ARID1A co-immunoprecipitation from human HBLAK urothelial cells versus IgG control

HBLAK is a spontaneously immortalized, normal-like human urothelial cell line. ARID1A is a large DNA-binding subunit of the canonical BAF (SWI/SNF) chromatin-remodelling complex and is often truncated in bladder cancer. Proteins were co-immunoprecipitated from gently lysed cells with an ARID1A antibody and compared with precipitations using a rabbit isotype IgG, so enrichment points to proteins bound to ARID1A or its complexes.

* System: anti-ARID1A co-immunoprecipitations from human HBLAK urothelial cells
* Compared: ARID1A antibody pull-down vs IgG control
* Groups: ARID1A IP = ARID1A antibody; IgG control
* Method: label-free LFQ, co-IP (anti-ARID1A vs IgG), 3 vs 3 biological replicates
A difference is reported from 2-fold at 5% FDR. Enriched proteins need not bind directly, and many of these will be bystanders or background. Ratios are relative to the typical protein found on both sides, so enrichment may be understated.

Of 342 proteins compared, 135 were enriched.

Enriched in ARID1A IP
* TJP2 Tight junction protein 2 — 5000-fold, 3/3 agree
* SMARCA4 SWI/SNF-related matrix-associated actin-dependent regulator of chromatin subfamily A member 4 — 2100-fold, 3/3 agree
* CEP170 Centrosomal protein of 170 kDa — 1800-fold, 3/3 agree
* IMPDH2 Inosine-5'-monophosphate dehydrogenase 2 — 1700-fold, 3/3 agree
* PYCR2 Pyrroline-5-carboxylate reductase 2 — 1600-fold, 3/3 agree
* MYOF Myoferlin — 1000-fold, 3/3 agree
* ADAR Double-stranded RNA-specific adenosine deaminase — 370-fold, 3/3 agree
* ACTL6A Actin-like protein 6A — 350-fold, 3/3 agree
* STOML2 Stomatin-like protein 2, mitochondrial — 300-fold, 3/3 agree
* SMARCD1 SWI/SNF-related matrix-associated actin-dependent regulator of chromatin subfamily D member 1 — 140-fold, 3/3 agree
* HNRNPM Heterogeneous nuclear ribonucleoprotein M — 120-fold, 3/3 agree
* ZC3HAV1 Zinc finger CCCH-type antiviral protein 1 — 120-fold, 3/3 agree
* RPS9 Small ribosomal subunit protein uS4 — 86-fold, 3/3 agree
* RBM14 RNA-binding protein 14 — 36-fold, 3/3 agree
* STRAP Serine-threonine kinase receptor-associated protein — 26-fold, 3/3 agree
* RPS3A Small ribosomal subunit protein eS1 — 22-fold, 3/3 agree
* ILF3 Interleukin enhancer-binding factor 3 — 21-fold, 3/3 agree
* RPS13 Small ribosomal subunit protein uS15 — 21-fold, 3/3 agree
* DDX3X/DDX3Y ATP-dependent RNA helicase DDX3X — 19-fold, 3/3 agree
* RPL7A Large ribosomal subunit protein eL8 — 16-fold, 3/3 agree
* NOP2 28S rRNA (cytosine(4447)-C(5))-methyltransferase — 15-fold, 3/3 agree
* H1-5 Histone H1.5 — 14-fold, 3/3 agree
* RPL26 Large ribosomal subunit protein uL24 — 14-fold, 3/3 agree
* RPL32 Large ribosomal subunit protein eL32 — 13-fold, 3/3 agree
* RPS4X Small ribosomal subunit protein eS4, X isoform — 11-fold, 3/3 agree
* HNRNPA3 Heterogeneous nuclear ribonucleoprotein A3 — 11-fold, 3/3 agree
* DHX9 ATP-dependent RNA helicase A — 11-fold, 3/3 agree
* HNRNPA0 Heterogeneous nuclear ribonucleoprotein A0 — 10-fold, 3/3 agree
* MOV10 Helicase MOV-10 — 8.7-fold, 3/3 agree
* LARP1 La-related protein 1 — 8.6-fold, 3/3 agree
* TOP1 DNA topoisomerase 1 — 8.3-fold, 3/3 agree
* RPS6 Small ribosomal subunit protein eS6 — 8.1-fold, 3/3 agree
* RPL10A Large ribosomal subunit protein uL1 — 7.9-fold, 3/3 agree
* RPL6 Large ribosomal subunit protein eL6 — 7.8-fold, 3/3 agree
* RPL15 Large ribosomal subunit protein eL15 — 7.7-fold, 3/3 agree
* HNRNPU Heterogeneous nuclear ribonucleoprotein U — 7.4-fold, 3/3 agree
* RPLP2 Large ribosomal subunit protein P2 — 7.2-fold, 3/3 agree
* H1-2 Histone H1.2 — 6.5-fold, 3/3 agree
* IFI16 Gamma-interferon-inducible protein 16 — 6.4-fold, 3/3 agree
* RPL3 Large ribosomal subunit protein uL3 — 6.3-fold, 3/3 agree
* RPL28 Large ribosomal subunit protein eL28 — 6.2-fold, 3/3 agree
* MTDH Protein LYRIC — 6.1-fold, 3/3 agree
* CHLSN Protein cholesin — 6.1-fold, 3/3 agree
* DECR1 2,4-dienoyl-CoA reductase [(3E)-enoyl-CoA-producing], mitochondrial — 6-fold, 3/3 agree
* VAT1 Synaptic vesicle membrane protein VAT-1 homolog — 5.9-fold, 3/3 agree
* RPL8 Large ribosomal subunit protein uL2 — 5.8-fold, 3/3 agree
* RPS23 Small ribosomal subunit protein uS12 — 5.8-fold, 3/3 agree
* RPL23A Large ribosomal subunit protein uL23 — 5.7-fold, 3/3 agree
* RPL4 Large ribosomal subunit protein uL4 — 5.7-fold, 3/3 agree
* RPL34 Large ribosomal subunit protein eL34 — 5.5-fold, 3/3 agree
* H1-10 Histone H1.10 — 5.5-fold, 3/3 agree
* HNRNPA1/HNRNPA1L2 Heterogeneous nuclear ribonucleoprotein A1 — 5.4-fold, 3/3 agree
* RPL13A Large ribosomal subunit protein uL13 — 5.4-fold, 3/3 agree
* RPL27 Large ribosomal subunit protein eL27 — 5.4-fold, 3/3 agree
* ACOT9 Acyl-coenzyme A thioesterase 9, mitochondrial — 5.4-fold, 3/3 agree
* RPL5 Large ribosomal subunit protein uL18 — 5.4-fold, 3/3 agree
* RPL7 Large ribosomal subunit protein uL30 — 5.3-fold, 3/3 agree
* RPL19 Large ribosomal subunit protein eL19 — 5.2-fold, 3/3 agree
* RPS2 Small ribosomal subunit protein uS5 — 5.2-fold, 3/3 agree
* NPM1 Nucleophosmin — 5.1-fold, 3/3 agree
* RPL18A Large ribosomal subunit protein eL20 — 5.1-fold, 3/3 agree
* RPL14 Large ribosomal subunit protein eL14 — 4.9-fold, 3/3 agree
* FAM120A Constitutive coactivator of PPAR-gamma-like protein 1 — 4.8-fold, 3/3 agree
* RPL13 Large ribosomal subunit protein eL13 — 4.7-fold, 3/3 agree
* DHX30 ATP-dependent RNA helicase DHX30 — 4.6-fold, 3/3 agree
* RPLP0/RPLP0P6 Large ribosomal subunit protein uL10 — 4.6-fold, 3/3 agree
* LUC7L2 Putative RNA-binding protein Luc7-like 2 — 4.3-fold, 3/3 agree
* RPL17 Large ribosomal subunit protein uL22 — 4.2-fold, 3/3 agree
* RPS8 Small ribosomal subunit protein eS8 — 4.2-fold, 3/3 agree
* STAU1 Double-stranded RNA-binding protein Staufen homolog 1 — 4.1-fold, 3/3 agree
* NCL Nucleolin — 4.1-fold, 3/3 agree
* CDC5L Cell division cycle 5-like protein — 3.9-fold, 3/3 agree
* UPF1 Regulator of nonsense transcripts 1 — 3.9-fold, 3/3 agree
* RPL36 Large ribosomal subunit protein eL36 — 3.9-fold, 3/3 agree
* HNRNPA2B1 Heterogeneous nuclear ribonucleoproteins A2/B1 — 3.9-fold, 3/3 agree
* RPS25 Small ribosomal subunit protein eS25 — 3.8-fold, 3/3 agree
* ILF2 Interleukin enhancer-binding factor 2 — 3.4-fold, 3/3 agree
* RBM39 RNA-binding protein 39 — 3.3-fold, 3/3 agree
* RPS11 Small ribosomal subunit protein uS17 — 3.3-fold, 3/3 agree
* RPL18 Large ribosomal subunit protein eL18 — 3.1-fold, 3/3 agree
* PABPC1 Polyadenylate-binding protein 1 — 3-fold, 3/3 agree
* ELAVL1 ELAV-like protein 1 — 2.8-fold, 3/3 agree
* RPL12 Large ribosomal subunit protein uL11 — 2.6-fold, 3/3 agree
* SYNCRIP Heterogeneous nuclear ribonucleoprotein Q — 2.6-fold, 3/3 agree
* RPS14 Small ribosomal subunit protein uS11 — 2.6-fold, 3/3 agree
* LAMA3 Laminin subunit alpha-3 — 2.6-fold, 3/3 agree
* RPL37A Large ribosomal subunit protein eL43 — 2.5-fold, 2/2 agree
* HNRNPF Heterogeneous nuclear ribonucleoprotein F — 2.4-fold, 3/3 agree
* FXR1 RNA-binding protein FXR1 — 2.4-fold, 3/3 agree
* RPL27A Large ribosomal subunit protein uL15 — 2.3-fold, 3/3 agree
* SPATS2L SPATS2-like protein — 2.2-fold, 3/3 agree
* PRPF19 Pre-mRNA-processing factor 19 — 2.2-fold, 3/3 agree
* PABPC4 Polyadenylate-binding protein 4 — 2.1-fold, 3/3 agree
* DDX17 Probable ATP-dependent RNA helicase DDX17 — 2.1-fold, 3/3 agree
* HSPA1B/HSPA1A Heat shock 70 kDa protein 1B — 2.1-fold, 3/3 agree
* RPS24 Small ribosomal subunit protein eS24 — 2.1-fold, 2/2 agree
* SERBP1 SERPINE1 mRNA-binding protein 1 — 2-fold, 3/3 agree
* HNRNPD Heterogeneous nuclear ribonucleoprotein D0 — 2-fold, 3/3 agree

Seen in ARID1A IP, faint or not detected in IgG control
* ARID1A AT-rich interactive domain-containing protein 1A — 3/3 replicates
* BCS1L Mitochondrial chaperone BCS1 — 3/3 replicates
* SMARCA2 SWI/SNF-related matrix-associated actin-dependent regulator of chromatin subfamily A member 2 — 3/3 replicates
* KIAA1217 Sickle tail protein homolog — 3/3 replicates
* SMARCC1 SWI/SNF complex subunit SMARCC1 — 3/3 replicates
* ZMYM4 Zinc finger MYM-type protein 4 — 3/3 replicates
* SMARCD2 SWI/SNF-related matrix-associated actin-dependent regulator of chromatin subfamily D member 2 — 3/3 replicates
* WBP11 WW domain-binding protein 11 — 3/3 replicates
* SMARCE1 SWI/SNF-related matrix-associated actin-dependent regulator of chromatin subfamily E member 1 — 3/3 replicates
* SEPSECS O-phosphoseryl-tRNA(Sec) selenium transferase — 3/3 replicates
* BACH1 Transcription regulator protein BACH1 — 3/3 replicates
* SMN1 Survival motor neuron protein — 3/3 replicates
* DPF2 Zinc finger protein ubi-d4 — 3/3 replicates
* SMARCB1 SWI/SNF-related matrix-associated actin-dependent regulator of chromatin subfamily B member 1 — 3/3 replicates
* RPL21 Large ribosomal subunit protein eL21 — 3/3 replicates
* PQBP1 Polyglutamine-binding protein 1 — 3/3 replicates
* UIMC1 BRCA1-A complex subunit RAP80 — 3/3 replicates
* IMPDH1 Inosine-5'-monophosphate dehydrogenase 1 — 3/3 replicates
* NIN Ninein — 3/3 replicates
* GPHN Gephyrin — 3/3 replicates
* GEMIN2 Gem-associated protein 2 — 3/3 replicates
* SS18 Protein SSXT — 3/3 replicates
* MARK2 Serine/threonine-protein kinase MARK2 — 3/3 replicates
* MATR3 Matrin-3 — 3/3 replicates
* MAP3K4 Mitogen-activated protein kinase kinase kinase 4 — 3/3 replicates
* CEP131 Centrosomal protein of 131 kDa — 3/3 replicates
* DSG2 Desmoglein-2 — 3/3 replicates
* RPL24 Large ribosomal subunit protein eL24 — 3/3 replicates
* P3H1 Prolyl 3-hydroxylase 1 — 3/3 replicates
* HERC2 E3 ubiquitin-protein ligase HERC2 — 3/3 replicates
* TRMT1L tRNA (guanine(27)-N(2))-dimethyltransferase — 3/3 replicates
* RPS4Y2 Small ribosomal subunit protein eS4, Y isoform 2 — 3/3 replicates
* BCL7B B-cell CLL/lymphoma 7 protein family member B — 3/3 replicates
* DDX21 Nucleolar RNA helicase 2 — 3/3 replicates
* MYO1C Unconventional myosin-Ic — 3/3 replicates
* SRPK2 SRSF protein kinase 2 — 3/3 replicates
* SRSF5 Serine/arginine-rich splicing factor 5 — 3/3 replicates

The bait and many canonical BAF subunits are enriched, including SMARCA4, SMARCA2, ACTL6A, SMARCC1, SMARCD1, SMARCD2, SMARCE1, DPF2 and BCL7B, alongside the SMN protein, hnRNPs and ribosomal proteins. Some strongly enriched proteins with no known BAF link, such as TJP2, CEP170, PYCR2 and STOML2, may reflect antibody cross-reactivity rather than genuine association. The very large enrichment factors arise because many proteins are near or below detection in the IgG control.